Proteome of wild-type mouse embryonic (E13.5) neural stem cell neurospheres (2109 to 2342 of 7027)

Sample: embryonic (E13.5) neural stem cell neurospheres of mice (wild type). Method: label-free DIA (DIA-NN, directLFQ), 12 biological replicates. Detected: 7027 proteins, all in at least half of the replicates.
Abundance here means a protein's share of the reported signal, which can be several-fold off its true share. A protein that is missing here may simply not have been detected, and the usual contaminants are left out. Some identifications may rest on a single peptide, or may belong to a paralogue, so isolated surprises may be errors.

2109. Influenza virus NS1A-binding protein homolog (Ivns1abp) [Q920Q8] | 63 ppm
2110. Pescadillo homolog (Pes1) [Q9EQ61] | 63 ppm
2111. Biliverdin reductase A (Blvra) [Q9CY64] | 63 ppm
2112. NudC domain-containing protein 3 (Nudcd3) [Q8R1N4] | 63 ppm
2113. NADPH:adrenodoxin oxidoreductase, mitochondrial (Fdxr) [Q61578] | 63 ppm
2114. V-type proton ATPase subunit D (Atp6v1d) [P57746] | 63 ppm
2115. Delta(24)-sterol reductase (Dhcr24) [Q8VCH6] | 63 ppm
2116. Adenosine 5'-monophosphoramidase HINT1 (Hint1) [P70349] | 63 ppm
2117. Alpha-taxilin (Txlna) [Q6PAM1] | 63 ppm
2118. Proteasome activator complex subunit 3 (Psme3) [P61290] | 63 ppm
2119. Glutaredoxin-1 (Glrx) [Q9QUH0] | 63 ppm
2120. Paired amphipathic helix protein Sin3a (Sin3a) [Q60520] | 63 ppm
2121. Serine beta-lactamase-like protein LACTB, mitochondrial (Lactb) [Q9EP89] | 63 ppm
2122. COP9 signalosome complex subunit 6 (Cops6) [O88545] | 63 ppm
2123. RNA-binding protein 28 (Rbm28) [Q8CGC6] | 63 ppm
2124. Neurobeachin (Nbea) [Q9EPN1] | 63 ppm
2125. Microtubule-associated protein 1 light chain 3 alpha (Map1lc3a/Map1lc3b) [Q91VR7] | 63 ppm
2126. Conserved oligomeric Golgi complex subunit 1 (Cog1) [Q9Z160] | 63 ppm
2127. Torsin-1A-interacting protein 1 (Tor1aip1) [Q921T2] | 63 ppm
2128. E3 ubiquitin-protein ligase UHRF1 (Uhrf1) [Q8VDF2] | 62 ppm
2129. Fatty acyl-CoA reductase 1 (Far1) [Q922J9] | 62 ppm
2130. Kynurenine--oxoglutarate transaminase 3 (Kyat3) [Q71RI9] | 62 ppm
2131. Ribosome biogenesis protein BRX1 homolog (Brix1) [Q9DCA5] | 62 ppm
2132. Vacuolar protein sorting-associated protein 18 homolog (Vps18) [Q8R307] | 62 ppm
2133. Vacuolar protein-sorting-associated protein 36 (Vps36) [Q91XD6] | 62 ppm
2134. Phosphatidylinositol 4-kinase alpha (Pi4ka) [E9Q3L2] | 62 ppm
2135. E3 ubiquitin-protein ligase TTC3 (Ttc3) [O88196] | 62 ppm
2136. Cysteine sulfinic acid decarboxylase (Csad) [Q9DBE0] | 62 ppm
2137. Mitochondrial import inner membrane translocase subunit TIM50 (Timm50) [Q9D880] | 62 ppm
2138. E3 ubiquitin-protein ligase RBBP6 (Rbbp6) [P97868] | 62 ppm
2139. 3-hydroxy-3-methylglutaryl-coenzyme A reductase (Hmgcr) [Q01237] | 62 ppm
2140. 2-oxoisovalerate dehydrogenase subunit beta, mitochondrial (Bckdhb) [Q6P3A8] | 62 ppm
2141. Ran-binding protein 6 (Ranbp6/Ipo5) [Q8BIV3] | 62 ppm
2142. SWI/SNF-related matrix-associated actin-dependent regulator of chromatin subfamily B member 1 (Smarcb1) [Q9Z0H3] | 62 ppm
2143. Vacuolar protein sorting-associated protein 53 homolog (Vps53) [Q8CCB4] | 62 ppm
2144. [Pyruvate dehydrogenase (acetyl-transferring)] kinase isozyme 3, mitochondrial (Pdk3) [Q922H2] | 62 ppm
2145. Pleiotropic regulator 1 (Plrg1) [Q922V4] | 62 ppm
2146. Dual specificity calcium/calmodulin-dependent 3',5'-cyclic nucleotide phosphodiesterase 1B (Pde1b) [Q01065] | 62 ppm
2147. Protein Smaug homolog 2 (Samd4b) [Q80XS6] | 62 ppm
2148. Anaphase-promoting complex subunit 5 (Anapc5) [Q8BTZ4] | 62 ppm
2149. Pyridoxal-dependent decarboxylase domain-containing protein 1 (Pdxdc1) [Q99K01] | 62 ppm
2150. Serine/threonine-protein phosphatase PGAM5, mitochondrial (Pgam5) [Q8BX10] | 62 ppm
2151. ERO1-like protein alpha (Ero1a) [Q8R180] | 61 ppm
2152. Spondin-1 (Spon1) [Q8VCC9] | 61 ppm
2153. Alanyl-tRNA editing protein Aarsd1 (Aarsd1) [Q3THG9] | 61 ppm
2154. Serine and arginine-rich splicing factor 11 (Srsf11) [E9Q6E5] | 61 ppm
2155. Dehydrogenase/reductase SDR family member 7B (Dhrs7b) [Q99J47] | 61 ppm
2156. Ras-related protein Rap-1b (Rap1b) [Q99JI6] | 61 ppm
2157. ADP/ATP translocase 4 (Slc25a31) [Q3V132] | 61 ppm
2158. Serine/threonine-protein phosphatase 1 regulatory subunit 10 (Ppp1r10) [Q80W00] | 61 ppm
2159. Polymerase delta-interacting protein 2 (Poldip2) [Q91VA6] | 61 ppm
2160. Syntaxin-binding protein 3 (Stxbp3) [Q60770] | 61 ppm
2161. Sentrin-specific protease 3 (Senp3) [Q9EP97] | 61 ppm
2162. Cyclin-dependent kinase 17 (Cdk17) [Q8K0D0] | 61 ppm
2163. Pre-mRNA-splicing factor 38B (Prpf38b) [Q80SY5] | 61 ppm
2164. Branched-chain alpha-ketoacid dehydrogenase kinase (Bckdk) [O55028] | 61 ppm
2165. Neural cell adhesion molecule L1-like protein (Chl1) [P70232] | 61 ppm
2166. Signal peptidase complex catalytic subunit SEC11A (Sec11a) [Q9R0P6] | 61 ppm
2167. Interleukin-1 receptor accessory protein (Il1rap) [Q61730] | 61 ppm
2168. ADP-ribosylation factor 5 (Arf5) [P84084] | 61 ppm
2169. General transcription factor IIF subunit 1 (Gtf2f1) [Q3THK3] | 61 ppm
2170. Enoyl-[acyl-carrier-protein] reductase, mitochondrial (Mecr) [Q9DCS3] | 61 ppm
2171. Bystin (Bysl) [O54825] | 61 ppm
2172. Small ribosomal subunit protein uS15m (Mrps15) [Q9DC71] | 61 ppm
2173. Pyridoxal phosphate homeostasis protein (Plpbp) [Q9Z2Y8] | 60 ppm
2174. WD repeat-containing protein 7 (Wdr7) [Q920I9] | 60 ppm
2175. Mitochondrial intermediate peptidase (Mipep) [A6H611] | 60 ppm
2176. Large ribosomal subunit protein mL40 (Mrpl40) [Q9Z2Q5] | 60 ppm
2177. Single-stranded DNA-binding protein, mitochondrial (Ssbp1) [Q9CYR0] | 60 ppm
2178. ATP-dependent Clp protease proteolytic subunit, mitochondrial (Clpp) [O88696] | 60 ppm
2179. Sorting nexin-12 (Snx12) [O70493] | 60 ppm
2180. FAS-associated factor 1 (Faf1) [P54731] | 60 ppm
2181. Exocyst complex component 3 (Exoc3) [Q6KAR6] | 60 ppm
2182. Ras-related protein Rab-21 (Rab21) [P35282] | 60 ppm
2183. General transcription factor IIF subunit 2 (Gtf2f2) [Q8R0A0] | 60 ppm
2184. Phosphatidylinositol 4-kinase type 2-alpha (Pi4k2a) [Q2TBE6] | 60 ppm
2185. Beta-centractin (Actr1b) [Q8R5C5] | 60 ppm
2186. Ribosome biogenesis protein BOP1 (Bop1) [P97452] | 60 ppm
2187. Protein transport protein Sec16A (Sec16a) [E9QAT4] | 60 ppm
2188. THUMP domain-containing protein 1 (Thumpd1) [Q99J36] | 60 ppm
2189. Ribosome-recycling factor, mitochondrial (Mrrf) [Q9D6S7] | 60 ppm
2190. Rho GTPase-activating protein 21 (Arhgap21) [Q6DFV3] | 60 ppm
2191. E3 ubiquitin-protein ligase BRE1B (Rnf40) [Q3U319] | 60 ppm
2192. Glutathione peroxidase 1 (Gpx1) [P11352] | 60 ppm
2193. Pumilio homolog 3 (Pum3) [Q8BKS9] | 60 ppm
2194. Bromodomain-containing protein 4 (Brd4) [Q9ESU6] | 60 ppm
2195. Melanoregulin (Mreg) [Q6NVG5] | 60 ppm
2196. Low molecular weight phosphotyrosine protein phosphatase (Acp1) [Q9D358] | 60 ppm
2197. Geranylgeranyl transferase type-2 subunit alpha (Rabggta) [Q9JHK4] | 60 ppm
2198. Small ribosomal subunit protein mS31 (Mrps31) [Q61733] | 60 ppm
2199. Mitogen-activated protein kinase kinase kinase kinase 5 (Map4k5) [Q8BPM2] | 60 ppm
2200. Histidine--tRNA ligase, mitochondrial (Hars2) [Q99KK9] | 59 ppm
2201. Alpha-N-acetylglucosaminidase (Naglu) [O88325] | 59 ppm
2202. Ufm1-specific protease 2 (Ufsp2) [Q99K23] | 59 ppm
2203. Translational activator of cytochrome c oxidase 1 (Taco1) [Q8K0Z7] | 59 ppm
2204. ATPase family gene 2 protein homolog A (Afg2a) [Q3UMC0] | 59 ppm
2205. MKI67 FHA domain-interacting nucleolar phosphoprotein (Nifk) [Q91VE6] | 59 ppm
2206. Phosducin-like protein (Pdcl) [Q9DBX2] | 59 ppm
2207. Hepatocyte growth factor-regulated tyrosine kinase substrate (Hgs) [Q99LI8] | 59 ppm
2208. Serine/threonine-protein kinase PRP4 homolog (Prp4k) [Q61136] | 59 ppm
2209. Death-inducer obliterator 1 (Dido1) [Q8C9B9] | 59 ppm
2210. STE20/SPS1-related proline-alanine-rich protein kinase (Stk39) [Q9Z1W9] | 59 ppm
2211. Glutamate-rich WD repeat-containing protein 1 (Grwd1) [Q810D6] | 59 ppm
2212. Superkiller complex protein 8 (Skic8) [Q9ERF3] | 59 ppm
2213. SEC14-like protein 2 (Sec14l2) [Q99J08] | 59 ppm
2214. Secretory carrier-associated membrane protein 1 (Scamp1) [Q8K021] | 59 ppm
2215. Pre-mRNA-splicing factor 38A (Prpf38a) [Q4FK66] | 59 ppm
2216. Filamin-C (Flnc) [Q8VHX6] | 59 ppm
2217. Tyrosine-protein kinase Yes (Yes1) [Q04736] | 59 ppm
2218. Membrane-associated progesterone receptor component 2 (Pgrmc2) [Q80UU9] | 59 ppm
2219. Tissue alpha-L-fucosidase (Fuca1) [Q99LJ1] | 59 ppm
2220. RNA-binding protein 12 (Rbm12) [Q8R4X3] | 59 ppm
2221. Acyl-CoA dehydrogenase family member 11 (Acad11) [Q80XL6] | 59 ppm
2222. Hepatoma-derived growth factor-related protein 2 (Hdgfl2) [Q3UMU9] | 59 ppm
2223. FMR1-interacting protein NUFIP2 (Nufip2) [Q5F2E7] | 59 ppm
2224. GDP-fucose protein O-fucosyltransferase 1 (Pofut1) [Q91ZW2] | 59 ppm
2225. Nuclear ubiquitous casein and cyclin-dependent kinase substrate 1 (Nucks1) [Q80XU3] | 59 ppm
2226. Phospholipid-transporting ATPase ABCA1 (Abca1) [P41233] | 59 ppm
2227. Pumilio homolog 1 (Pum1) [Q80U78] | 59 ppm
2228. Peptidyl-prolyl cis-trans isomerase NIMA-interacting 1 (Pin1) [Q9QUR7] | 59 ppm
2229. Small nuclear ribonucleoprotein E (Snrpe) [P62305] | 59 ppm
2230. Transmembrane emp24 domain-containing protein 2 (Tmed2) [Q9R0Q3] | 58 ppm
2231. Eukaryotic translation initiation factor 3 subunit J-A (Eif3j1/Eif3j2) [Q3UGC7] | 58 ppm
2232. Serine/threonine-protein kinase WNK1 (Wnk1) [P83741] | 58 ppm
2233. GATA zinc finger domain-containing protein 1 (Gatad1) [Q920S3] | 58 ppm
2234. Cysteine and histidine-rich domain-containing protein 1 (Chordc1) [Q9D1P4] | 58 ppm
2235. Secretory carrier-associated membrane protein 3 (Scamp3) [O35609] | 58 ppm
2236. Kelch repeat and BTB domain-containing protein 11 (Kbtbd11) [Q8BNW9] | 58 ppm
2237. Leucine carboxyl methyltransferase 1 (Lcmt1) [A0A0U1RNF2] | 58 ppm
2238. Nucleoporin NDC1 (Ndc1) [Q8VCB1] | 58 ppm
2239. Dehydrogenase/reductase SDR family member 4 (Dhrs4) [Q99LB2] | 58 ppm
2240. Peptidyl-tRNA hydrolase 2, mitochondrial (Ptrh2) [Q8R2Y8] | 58 ppm
2241. Pre-mRNA-splicing factor CWC22 homolog (Cwc22) [Q8C5N3] | 58 ppm
2242. Tumor protein D54 (Tpd52l2) [Q9CYZ2] | 58 ppm
2243. 6-phosphogluconolactonase (Pgls) [Q9CQ60] | 58 ppm
2244. WD repeat domain 36 (Wdr36) [Q3TAQ9] | 58 ppm
2245. Kinesin-like protein KIF21B (Kif21b) [Q9QXL1] | 58 ppm
2246. DIS3-like exonuclease 2 (Dis3l2) [Q8CI75] | 58 ppm
2247. Transducin beta-like protein 3 (Tbl3) [Q8C4J7] | 58 ppm
2248. High mobility group nucleosome-binding domain-containing protein 5 (Hmgn5) [Q9JL35] | 58 ppm
2249. Pre-mRNA-splicing factor RBM22 (Rbm22) [Q8BHS3] | 58 ppm
2250. DnaJ homolog subfamily B member 12 (Dnajb12) [Q9QYI4] | 58 ppm
2251. Spectrin beta chain (Sptbn2) [Q68FG2] | 58 ppm
2252. Small ubiquitin-related modifier 2 (Sumo2/Sumo3) [P61957] | 57 ppm
2253. Glycerol kinase (Gk) [Q64516] | 57 ppm
2254. Broad substrate specificity ATP-binding cassette transporter ABCG2 (Abcg2) [Q7TMS5] | 57 ppm
2255. Cation-independent mannose-6-phosphate receptor (Igf2r) [Q07113] | 57 ppm
2256. Kinase D-interacting substrate of 220 kDa (Kidins220) [E9Q9B7] | 57 ppm
2257. Dual specificity mitogen-activated protein kinase kinase 4 (Map2k4) [P47809] | 57 ppm
2258. Importin subunit alpha-7 (Kpna6/Kpna1) [O35345] | 57 ppm
2259. Peptidyl-prolyl cis-trans isomerase G (Ppig) [A2AR02] | 57 ppm
2260. Large ribosomal subunit protein uL1m (Mrpl1) [Q99N96] | 57 ppm
2261. Lysosomal alpha-mannosidase (Man2b1) [O09159] | 57 ppm
2262. E3 ubiquitin-protein ligase SHPRH (Shprh) [Q7TPQ3] | 57 ppm
2263. Laminin subunit gamma-1 (Lamc1) [P02468] | 57 ppm
2264. Galactocerebrosidase (Galc) [P54818] | 57 ppm
2265. Vacuolar protein sorting-associated protein 4B (Vps4b/Vps4a) [P46467] | 57 ppm
2266. BRISC and BRCA1-A complex member 1 (Babam1) [Q3UI43] | 57 ppm
2267. Ras-related protein Rab-8B (Rab8b) [P61028] | 57 ppm
2268. Zinc finger, MYND-type containing 8 (Zmynd8) [A2A484] | 57 ppm
2269. NIF3-like protein 1 (Nif3l1) [Q9EQ80] | 57 ppm
2270. CDKN2A-interacting protein (Cdkn2aip) [Q8BI72] | 57 ppm
2271. Prenylcysteine oxidase 1-like (Pcyox1l) [Q8C7K6] | 56 ppm
2272. Kelch-like ECH-associated protein 1 (Keap1) [Q9Z2X8] | 56 ppm
2273. Gamma-glutamyl hydrolase (Ggh) [Q9Z0L8] | 56 ppm
2274. Y-box-binding protein 3 (Ybx3) [Q9JKB3] | 56 ppm
2275. FAD-linked sulfhydryl oxidase ALR (Gfer) [P56213] | 56 ppm
2276. Bifunctional UDP-N-acetylglucosamine 2-epimerase/N-acetylmannosamine kinase (Gne) [Q91WG8] | 56 ppm
2277. Serine/threonine-protein kinase PAK 3 (Pak3/Pak2) [Q61036] | 56 ppm
2278. Maleylacetoacetate isomerase (Gstz1) [Q9WVL0] | 56 ppm
2279. Ubiquitin carboxyl-terminal hydrolase 15 (Usp15) [Q8R5H1] | 56 ppm
2280. Thioredoxin-related transmembrane protein 1 (Tmx1) [Q8VBT0] | 56 ppm
2281. Nucleolar protein 14 (Nop14) [Q8R3N1] | 56 ppm
2282. Dynein light chain roadblock-type 1 (Dynlrb1) [P62627] | 56 ppm
2283. Small subunit processome component 20 homolog (Utp20) [Q5XG71] | 56 ppm
2284. NAD(P)H oxidoreductase RTN4IP1, mitochondrial (Rtn4ip1) [Q924D0] | 56 ppm
2285. Uroporphyrinogen decarboxylase (Urod) [P70697] | 56 ppm
2286. Reticulocalbin-2 (Rcn2) [Q8BP92] | 56 ppm
2287. Golgin B1 (Golgb1) [E9PVZ8] | 56 ppm
2288. E3 ubiquitin-protein ligase CHIP (Stub1) [Q9WUD1] | 56 ppm
2289. E3 ubiquitin-protein ligase MYCBP2 (Mycbp2) [Q7TPH6] | 56 ppm
2290. Xaa-Pro dipeptidase (Pepd) [Q11136] | 56 ppm
2291. U3 small nucleolar RNA-associated protein 14 homolog A (Utp14a) [Q640M1] | 56 ppm
2292. Elongin-B (Elob) [P62869] | 56 ppm
2293. TAF15 RNA polymerase II, TATA box binding protein (TBP)-associated factor (Taf15) [Q8BQ46] | 56 ppm
2294. Thymidylate kinase (Dtymk) [P97930] | 56 ppm
2295. Lysine-specific demethylase 4A (Kdm4a) [Q8BW72] | 56 ppm
2296. ATP-binding cassette sub-family F member 3 (Abcf3) [Q8K268] | 56 ppm
2297. HECT-type E3 ubiquitin transferase (Herc1) [E9PZP8] | 55 ppm
2298. Phosphoribosyl pyrophosphate synthase-associated protein 2 (Prpsap2) [Q8R574] | 55 ppm
2299. Selenide, water dikinase 1 (Sephs1) [Q8BH69] | 55 ppm
2300. Replication protein A 32 kDa subunit (Rpa2) [Q62193] | 55 ppm
2301. RNA-binding protein Nova-2 (Nova2) [A0A1W2P872] | 55 ppm
2302. Cysteine desulfurase (Nfs1) [Q9Z1J3] | 55 ppm
2303. Serine/threonine-protein phosphatase 2A 56 kDa regulatory subunit epsilon isoform (Ppp2r5e) [Q61151] | 55 ppm
2304. Zinc finger MYM-type protein 4 (Zmym4) [A2A791] | 55 ppm
2305. Transmembrane protein 87A (Tmem87a) [Q8BXN9] | 55 ppm
2306. ADP-ribosylation factor GTPase-activating protein 1 (Arfgap1) [Q9EPJ9] | 55 ppm
2307. Ubiquitin carboxyl-terminal hydrolase 19 (Usp19) [Q3UJD6] | 55 ppm
2308. ELKS/Rab6-interacting/CAST family member 1 (Erc1) [Q99MI1] | 55 ppm
2309. Kinesin family member 13B (Kif13b) [A0A286YCV9] | 55 ppm
2310. Carboxypeptidase D (Cpd) [O89001] | 55 ppm
2311. Mitotic spindle assembly checkpoint protein MAD2A (Mad2l1) [Q9Z1B5] | 55 ppm
2312. AP-3 complex subunit beta-2 (Ap3b2) [Q9JME5] | 55 ppm
2313. Eukaryotic translation initiation factor 6 (Eif6) [O55135] | 55 ppm
2314. pre-rRNA 2'-O-ribose RNA methyltransferase FTSJ3 (Ftsj3) [Q9DBE9] | 55 ppm
2315. Glutaminase kidney isoform, mitochondrial (Gls) [D3Z7P3] | 55 ppm
2316. Dedicator of cytokinesis protein 10 (Dock10) [Q8BZN6] | 55 ppm
2317. ADP-ribose pyrophosphatase, mitochondrial (Nudt9) [Q8BVU5] | 55 ppm
2318. Protein NipSnap homolog 3B (Nipsnap3b) [Q9CQE1] | 55 ppm
2319. Histone-lysine N-methyltransferase NSD2 (Nsd2) [Q8BVE8] | 55 ppm
2320. Procollagen-lysine,2-oxoglutarate 5-dioxygenase 1 (Plod1) [Q9R0E2] | 55 ppm
2321. GTP-binding protein 1 (Gtpbp1) [O08582] | 54 ppm
2322. Sequestosome-1 (Sqstm1) [Q64337] | 54 ppm
2323. Protein O-glucosyltransferase 2 (Poglut2) [Q9JHP7] | 54 ppm
2324. SURP and G-patch domain-containing protein 2 (Sugp2) [Q8CH09] | 54 ppm
2325. Zinc finger protein 384 (Zfp384) [E9Q1A5] | 54 ppm
2326. Cyclin-G-associated kinase (Gak) [Q99KY4] | 54 ppm
2327. Thiopurine S-methyltransferase (Tpmt) [O55060] | 54 ppm
2328. Probable ATP-dependent RNA helicase DDX27 (Ddx27) [Q921N6] | 54 ppm
2329. Ubiquitin conjugation factor E4 A (Ube4a) [E9Q735] | 54 ppm
2330. Disks large-associated protein 4 (Dlgap4) [B1AZP2] | 54 ppm
2331. Pre-mRNA-splicing factor ATP-dependent RNA helicase PRP16 (Dhx38) [Q80X98] | 54 ppm
2332. Utrophin (Utrn) [E9Q6R7] | 54 ppm
2333. Signal recognition particle 9 kDa protein (Srp9) [P49962] | 54 ppm
2334. tRNA methyltransferase 10 homolog C (Trmt10c) [Q3UFY8] | 54 ppm
2335. Pyrroline-5-carboxylate reductase 1, mitochondrial (Pycr1) [Q922W5] | 54 ppm
2336. Dual specificity mitogen-activated protein kinase kinase 2 (Map2k2) [Q63932] | 54 ppm
2337. Tyrosine-protein phosphatase non-receptor type 9 (Ptpn9) [O35239] | 54 ppm
2338. Zinc finger E-box-binding homeobox 2 (Zeb2) [Q9R0G7] | 54 ppm
2339. Protein kinase C alpha type (Prkca) [P20444] | 54 ppm
2340. Mortality factor 4-like protein 1 (Morf4l1) [P60762] | 54 ppm
2341. Vacuolar protein sorting-associated protein 33B (Vps33b) [P59016] | 54 ppm
2342. Tubulinyl-Tyr carboxypeptidase 1 (Vash1) [Q8C1W1] | 54 ppm